CSNK2A1 – Uncharacterized protein, Equus caballus [A0A3Q2I8V6]

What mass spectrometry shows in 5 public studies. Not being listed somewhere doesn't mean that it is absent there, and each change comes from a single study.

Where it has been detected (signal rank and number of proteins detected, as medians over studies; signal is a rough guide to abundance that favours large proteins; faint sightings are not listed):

right ventricle  rank 810 of 4600 (1 study)
left ventricle  rank 900 of 3600 (2 studies, 810 to 990)
right atrium  rank 930 of 3900 (2 studies, 800 to 1100)
articular cartilage  rank 860 of 3000 (1 study)
left atrium  rank 1200 of 3100 (3 studies, 890 to 1300)
deep digital flexor tendon  rank 2600 of 3900 (1 study)
common digital extensor tendon  rank 2600 of 3800 (1 study)
superficial digital flexor tendon  rank 3100 of 4600 (1 study)